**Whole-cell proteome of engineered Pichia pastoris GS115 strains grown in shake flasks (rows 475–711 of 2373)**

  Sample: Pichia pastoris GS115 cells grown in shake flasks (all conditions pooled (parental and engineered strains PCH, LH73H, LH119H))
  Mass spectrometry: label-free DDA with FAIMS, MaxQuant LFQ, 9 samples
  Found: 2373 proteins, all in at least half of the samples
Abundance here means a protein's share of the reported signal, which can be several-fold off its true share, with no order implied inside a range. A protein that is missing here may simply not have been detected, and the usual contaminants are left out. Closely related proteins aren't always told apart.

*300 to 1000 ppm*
Gene	Name
ALA1	Alanine--tRNA ligase
PAS_chr1-1_0065	Component of the U2 snRNP
PAS_chr1-1_0082	RNA-binding protein that carries poly(A)+ mRNA from the nucleus into the cytoplasm
PAS_chr1-1_0124	Subunit of mitochondrial NADH:ubiquinone oxidoreductase (Complex I)
PAS_chr1-1_0254	Eukaryotic translation initiation factor 5B
PAS_chr1-1_0323	Diadenosine 5,5-P1,P4-tetraphosphate phosphorylase II (AP4A phosphorylase)
PAS_chr1-1_0448	Pyridoxal 5-phosphate synthase
PAS_chr1-3_0195	Essential, non-ATPase regulatory subunit of the 26S proteasome
PAS_chr1-3_0210	NADH dehydrogenase [ubiquinone] 1 alpha subcomplex subunit
PAS_chr1-3_0230	Reticulon-like protein
PAS_chr1-4_0289	MPN domain-containing protein
PAS_chr1-4_0412	Protein component of the large (60S) ribosomal subunit, has similarity to rat L38 ribosomal protein
PAS_chr1-4_0458	Dihydroxyacid dehydratase
PAS_chr1-4_0579	Aminotran_1_2 domain-containing protein
PAS_chr1-4_0644	Dynamin-like GTPase required for vacuolar sorting
PAS_chr1-4_0675	TauD domain-containing protein
PAS_chr1-4_0683	Prohibitin
PAS_chr2-1_0168	Acetylglutamate kinase
PAS_chr2-1_0324	Oligomeric mitochondrial matrix chaperone
PAS_chr2-1_0442	54S ribosomal protein L4, mitochondrial
PAS_chr2-1_0637	Chorismate synthase
PAS_chr2-1_0749	Allantoicase
PAS_chr2-1_0887	Cell wall mannoprotein PIR1-like C-terminal domain-containing protein
PAS_chr2-2_0339	DNA helicase
PAS_chr2-2_0394	PHB domain-containing protein
PAS_chr3_0086	Peroxisomal 2,4-dienoyl-CoA reductase, auxiliary enzyme of fatty acid beta-oxidation
PAS_chr3_0194	Protein component of the large (60S) ribosomal subunit, identical to Rpl42Ap and has similarity to r
PAS_chr3_0374	RING-type domain-containing protein
PAS_chr3_0456	Glucose-6-phosphate isomerase
PAS_chr3_0531	Rab GDP dissociation inhibitor
PAS_chr3_0546	cAMP-dependent protein kinase regulatory subunit
PAS_chr3_0965	Glutamate decarboxylase
PAS_chr3_1119	Acyl carrier protein
PAS_chr4_0559	Glycosidase
PAS_chr4_0686	Vacuolar carboxypeptidase yscS
PAS_chr4_0783	Glycerol kinase
PAS_chr4_0840	Cytoplasmic glutaredoxin, thioltransferase, glutathione-dependent disulfide oxidoreductase
PAS_FragB_0040	Serine palmitoyltransferase 1

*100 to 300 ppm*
Gene name	Description
AOX2	Alcohol oxidase 2
ARO1	Pentafunctional AROM polypeptide
GET3	ATPase GET3
HCR1	Eukaryotic translation initiation factor 3 subunit J
MAP2	Methionine aminopeptidase 2
PAS_c034_0034	glucan endo-1,3-beta-D-glucosidase
PAS_c131_0007	Class E vacuolar protein-sorting machinery protein HSE1
PAS_chr1-1_0005	Inositol hexakisphosphate and diphosphoinositol-pentakisphosphate kinase
PAS_chr1-1_0011	Thiol oxidase required for oxidative protein folding in the endoplasmic reticulum
PAS_chr1-1_0053	Translation initiation factor eIF4G, subunit of the mRNA cap-binding protein complex (EIF4F)
PAS_chr1-1_0059	Transcription factor TFIIB, a general transcription factor
PAS_chr1-1_0064	Translation machinery-associated protein 20
PAS_chr1-1_0079	Non-ATPase regulatory subunit of the 26S proteasome
PAS_chr1-1_0108	SCP2 domain-containing protein
PAS_chr1-1_0118	Uncharacterized protein
PAS_chr1-1_0164	FAA_hydrolase domain-containing protein
PAS_chr1-1_0172	NADH dehydrogenase [ubiquinone] 1 beta subcomplex subunit 7
PAS_chr1-1_0195	Subunit D of the eight-subunit V1 peripheral membrane domain of the vacuolar H+-ATPase (V-ATPase)
PAS_chr1-1_0218	RRM domain-containing protein
PAS_chr1-1_0299	Essential, non-ATPase regulatory subunit of the 26S proteasome lid
PAS_chr1-1_0307	Serine/threonine-protein phosphatase
PAS_chr1-1_0327	Zinc metalloendopeptidase, found in the cytoplasm and intermembrane space of mitochondria
PAS_chr1-1_0390	Asparaginyl-tRNA synthetase
PAS_chr1-1_0391	Prolyl-tRNA synthetase
PAS_chr1-1_0409	Karyopherin beta, mediates nuclear import of ribosomal proteins
PAS_chr1-3_0113	Small rho-like GTPase, essential for establishment and maintenance of cell polarity
PAS_chr1-3_0117	Subunit of mitochondrial NADH:ubiquinone oxidoreductase (Complex I)
PAS_chr1-3_0122	UTP--glucose-1-phosphate uridylyltransferase
PAS_chr1-3_0229	Cell wall protein with similarity to glucanases
PAS_chr1-3_0237	Karyopherin/importin that interacts with the nuclear pore complex
PAS_chr1-3_0255	Polyamine acetyltransferase
PAS_chr1-4_0007	Cytoplasmic DExD/H-box helicase
PAS_chr1-4_0027	Actin-depolymerizing factor 1
PAS_chr1-4_0039	Complex I-B22
PAS_chr1-4_0064	Aldehyde dehydrogenase
PAS_chr1-4_0101	Phosphorylated vacuolar membrane protein that interacts with Atg13p
PAS_chr1-4_0150	Transketolase
PAS_chr1-4_0151	Protein phosphotyrosine phosphatase
PAS_chr1-4_0160	Histidine biosynthesis trifunctional protein
PAS_chr1-4_0210	Signal recognition particle subunit SRP72
PAS_chr1-4_0231	Protein transport protein SEC31
PAS_chr1-4_0262	Alpha catalytic subunit of casein kinase 2
PAS_chr1-4_0265	NET domain-containing protein
PAS_chr1-4_0294	Plasma membrane t-SNARE involved in fusion of secretory vesicles at the plasma membrane
PAS_chr1-4_0302	Calmodulin-dependent protein kinase
PAS_chr1-4_0320	Mitochondrial ribosomal protein of the small subunit
PAS_chr1-4_0358	Protein associated with the mitochondrial nucleoid
PAS_chr1-4_0384	Amphiphysin-like lipid raft protein
PAS_chr1-4_0393	Pyridoxal 5-phosphate synthase (glutamine hydrolyzing)
PAS_chr1-4_0403	Essential evolutionarily-conserved nucleolar protein component of the box C/D snoRNP complexes
PAS_chr1-4_0430	Metacaspase-1
PAS_chr1-4_0450	Phosphoribosylaminoimidazole-succinocarboxamide synthase
PAS_chr1-4_0487	Uncharacterized protein
PAS_chr1-4_0489	Cystathionine gamma-lyase
PAS_chr1-4_0528	GTPase of the Ypt/Rab family, very similar to Ypt31p
PAS_chr1-4_0538	Acyl-coenzyme A oxidase
PAS_chr1-4_0548	Vacuolar proteinase B (YscB), a serine protease of the subtilisin family
PAS_chr1-4_0632	Formyltetrahydrofolate synthetase
PAS_chr1-4_0646	Oxysterol-binding protein
PAS_chr1-4_0681	Bac_luciferase domain-containing protein
PAS_chr2-1_0037	Nitrilase, member of the nitrilase branch of the nitrilase superfamily
PAS_chr2-1_0047	Cytosine deaminase, zinc metalloenzyme that catalyzes the hydrolytic deamination of cytosine to urac
PAS_chr2-1_0079	T-complex protein 1 subunit eta
PAS_chr2-1_0089	Component of the mitochondrial alpha-ketoglutarate dehydrogenase complex, which catalyzes a key step
PAS_chr2-1_0116	Actin-associated protein, subunit of a complex (Rvs161p-Rvs167p)
PAS_chr2-1_0149	DNA helicase
PAS_chr2-1_0172	Peptidase_S8 domain-containing protein
PAS_chr2-1_0217	Mitochondrial ribosomal protein of the small subunit, has similarity to mammalian apoptosis mediator
PAS_chr2-1_0256	Dolichyl-phosphate-mannose--protein mannosyltransferase
PAS_chr2-1_0291	Proteasome endopeptidase complex
PAS_chr2-1_0342	ER localized integral membrane protein that may promote secretion of certain hexose transporters
PAS_chr2-1_0407	Serine/threonine-protein phosphatase
PAS_chr2-1_0412	PKS_ER domain-containing protein
PAS_chr2-1_0483	Large ribosomal subunit protein eL39
PAS_chr2-1_0538	Protein YOP1
PAS_chr2-1_0555	Subunit of the cytosolic chaperonin Cct ring complex, related to Tcp1p
PAS_chr2-1_0573	Putative xylose and arabinose reductase
PAS_chr2-1_0601	Conserved nuclear regulatory subunit of Glc7p type 1 protein serine-threonine phosphatase (PP1)
PAS_chr2-1_0631	Fimbrin, actin-bundling protein
PAS_chr2-1_0652	Aminopeptidase
PAS_chr2-1_0658	Ribosomal protein L15
PAS_chr2-1_0683	Mitochondrial ribosomal protein of the small subunit
PAS_chr2-1_0698	Rhodanese domain-containing protein
PAS_chr2-1_0715	PEX19 peroxisomal biogenesis protein
PAS_chr2-1_0717	Uncharacterized protein
PAS_chr2-1_0728	Putative transporter, member of the sugar porter family
PAS_chr2-1_0733	Essential light chain for Myo1p, light chain for Myo2p
PAS_chr2-1_0810	FSH1 domain-containing protein
PAS_chr2-1_0858	Uncharacterized protein
PAS_chr2-2_0029	Actin-related protein 2/3 complex subunit 5
PAS_chr2-2_0058	Eukaryotic translation initiation factor 2A
PAS_chr2-2_0063	NADPH-dependent 1-acyl dihydroxyacetone phosphate reductase
PAS_chr2-2_0072	Maintenance of telomere capping protein 1
PAS_chr2-2_0145	Methylenetetrahydrofolate reductase
PAS_chr2-2_0219	Guanylate kinase
PAS_chr2-2_0267	3-ketoacyl-CoA thiolase with broad chain length specificity
PAS_chr2-2_0320	Actin-binding protein of the cortical actin cytoskeleton
PAS_chr2-2_0334	Probable electron transfer flavoprotein subunit alpha
PAS_chr2-2_0366	NADH dehydrogenase [ubiquinone] iron-sulfur protein 4, mitochondrial
PAS_chr2-2_0414	Protein with a role in maintenance of cellular integrity
PAS_chr2-2_0445	UV excision repair protein RAD23
PAS_chr2-2_0470	NmrA domain-containing protein
PAS_chr2-2_0476	FK506-binding protein
PAS_chr3_0037	Cysteine desulfurase
PAS_chr3_0069	Carnitine acetyl-CoA transferase present in both mitochondria and peroxisomes, transfers activated a
PAS_chr3_0077	Alpha subunit of the translation initiation factor eIF2, involved in the identification of the start
PAS_chr3_0156	2,5-diamino-6-(5-phospho-D-ribosylamino)pyrimidin-4(3H)-one reductase
PAS_chr3_0161	ATP synthase subunit K, mitochondrial
PAS_chr3_0165	Tryptophanyl-tRNA synthetase
PAS_chr3_0170	Co-chaperone that binds to Hsp82p and activates its ATPase activity
PAS_chr3_0181	Mitochondrial malic enzyme
PAS_chr3_0214	Cyclin-dependent kinase
PAS_chr3_0225	Fumarate reductase
PAS_chr3_0231	Glycosyltransferase family 8 protein
PAS_chr3_0255	Mitochondrial GTP/GDP transporter
PAS_chr3_0301	Component of the GARP (Golgi-associated retrograde protein) complex
PAS_chr3_0335	Protein component of the large (60S) ribosomal subunit, identical to Rpl43Ap
PAS_chr3_0349	NADP(+)-dependent dehydrogenase
PAS_chr3_0359	Ubiquitin-conjugating enzyme (E2)
PAS_chr3_0388	Methionine aminopeptidase
PAS_chr3_0403	Acetyl-coenzyme A synthetase
PAS_chr3_0408	Alternative oxidase
PAS_chr3_0450	Proteasome endopeptidase complex
PAS_chr3_0457	26S proteasome regulatory subunit RPN7
PAS_chr3_0458	Essential component of the Arp2/3 complex
PAS_chr3_0464	Coiled-coil domain-containing protein 47
PAS_chr3_0507	C-22 sterol desaturase
PAS_chr3_0527	Uncharacterized protein
PAS_chr3_0537	Peripheral mitochondrial membrane protein involved in mitochondrial protein import
PAS_chr3_0566	Phosphoserine transaminase
PAS_chr3_0579	Glycerol-3-phosphate dehydrogenase
PAS_chr3_0584	Component of the TOM (Translocase of outer membrane) complex
PAS_chr3_0614	Component of the Sec23p-Sec24p heterodimeric complex of the COPII vesicle coat
PAS_chr3_0619	4Fe-4S ferredoxin-type domain-containing protein
PAS_chr3_0634	Tryptophan synthase
PAS_chr3_0640	Carboxypeptidase Y inhibitor, function requires acetylation by the NatB N-terminal acetyltransferase
PAS_chr3_0659	Aconitate hydratase, mitochondrial
PAS_chr3_0667	Adenylyl-sulfate kinase
PAS_chr3_0704	Subunit E of the eight-subunit V1 peripheral membrane domain of the vacuolar H+-ATPase (V-ATPase)
PAS_chr3_0747	Eukaryotic translation initiation factor 3 subunit D
PAS_chr3_0751	Dynamin-related GTPase
PAS_chr3_0770	AIR synthase
PAS_chr3_0788	Imidazoleglycerol-phosphate dehydratase
PAS_chr3_0855	Smaller subunit of the mitochondrial processing protease (MPP)
PAS_chr3_0859	Phosphatidyl-N-methylethanolamine N-methyltransferase
PAS_chr3_0881	One of six ATPases of the 19S regulatory particle of the 26S proteasome
PAS_chr3_0918	ATPase of the ATP-binding cassette (ABC) family involved in 40S and 60S ribosome biogenesis
PAS_chr3_0955	PHB domain-containing protein
PAS_chr3_1054	Translation initiation factor eIF-4B, has RNA annealing activity
PAS_chr3_1058	Putative integral membrane protein
PAS_chr3_1069	Essential, non-ATPase regulatory subunit of the 26S proteasome lid
PAS_chr3_1083	Non-ATPase base subunit of the 19S regulatory particle (RP) of the 26S proteasome
PAS_chr3_1086	Glyco_hydro_63 domain-containing protein
PAS_chr3_1121	Arp2/3 complex 34 kDa subunit
PAS_chr3_1126	6-phosphogluconolactonase-like protein
PAS_chr3_1129	Proteasome endopeptidase complex
PAS_chr3_1138	Adenine phosphoribosyltransferase
PAS_chr3_1167	GTP-binding protein ypt1
PAS_chr3_1208	Uncharacterized protein
PAS_chr3_1226	SH3 domain-containing protein
PAS_chr4_0066	Proteasome endopeptidase complex
PAS_chr4_0081	Riboflavin synthase
PAS_chr4_0121	CCT-beta
PAS_chr4_0138	Carbamoyl-phosphate synthase (glutamine-hydrolyzing)
PAS_chr4_0149	NADH-cytochrome b5 reductase
PAS_chr4_0150	Aspartokinase
PAS_chr4_0157	Histone H2A
PAS_chr4_0233	Glutamine-dependent NAD(+) synthetase
PAS_chr4_0242	Nuclear type II J heat shock protein of the E. coli dnaJ family
PAS_chr4_0245	Uncharacterized protein
PAS_chr4_0272	Cytochrome b2 (L-lactate cytochrome-c oxidoreductase)
PAS_chr4_0276	Phenylalanine--tRNA ligase
PAS_chr4_0278	Protein involved in pre-rRNA processing, 18S rRNA synthesis, and snoRNA synthesis
PAS_chr4_0320	Uncharacterized protein
PAS_chr4_0327	Positive regulator of the Gcn2p kinase activity, forms a complex with Gcn20p
PAS_chr4_0387	One of six ATPases of the 19S regulatory particle of the 26S proteasome
PAS_chr4_0396	Heme-binding protein involved in regulation of cytochrome P450 protein Erg11p
PAS_chr4_0504	MARVEL domain-containing protein
PAS_chr4_0548	Component of the septin ring of the mother-bud neck that is required for cytokinesis
PAS_chr4_0603	Acidic protein of the mitochondrial matrix involved in oxidative phosphorylation
PAS_chr4_0662	Phospholipid-transporting ATPase
PAS_chr4_0719	GTPase activating protein (GAP) for Gsp1p, involved in nuclear transport
PAS_chr4_0730	Inositol-1-monophosphatase
PAS_chr4_0731	One of six ATPases of the 19S regulatory particle of the 26S proteasome
PAS_chr4_0736	One of six ATPases of the 19S regulatory particle of the 26S proteasome
PAS_chr4_0759	Peroxin-12
PAS_chr4_0771	Translation initiation factor eIF-5
PAS_chr4_0776	Proteasome endopeptidase complex
PAS_chr4_0795	Homoaconitase, mitochondrial
PAS_chr4_0960	Uncharacterized protein
PAS_FragB_0066	Putative transcription factor
PEX3	Peroxisomal membrane protein PEX3
PEX6	Peroxisomal ATPase PEX6
PFK1	ATP-dependent 6-phosphofructokinase subunit alpha
PFK3	ATP-dependent 6-phosphofructokinase subunit gamma
PIM1	Lon protease homolog, mitochondrial
SEC13	Protein transport protein SEC13
SEC17	Vesicular-fusion protein SEC17
TIF34	Eukaryotic translation initiation factor 3 subunit I